== Coagulation factor XIII B chain-like isoform X1 (LOC106598656) in Salmo salar [A0A1S3QZV0] ==

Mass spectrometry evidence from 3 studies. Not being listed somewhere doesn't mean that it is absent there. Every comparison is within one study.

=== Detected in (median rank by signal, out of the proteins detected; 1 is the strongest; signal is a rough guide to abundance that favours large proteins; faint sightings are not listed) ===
* blood serum — #48 of 440 (1 study)
* blood plasma — #52 of 370 (1 study)
* pituitary gland — #3600 of 9400 (1 study)
* cerebellum — #6000 of 9300 (1 study)
* telencephalon — #6300 of 9700 (1 study)
* optic tectum — #6500 of 9400 (1 study)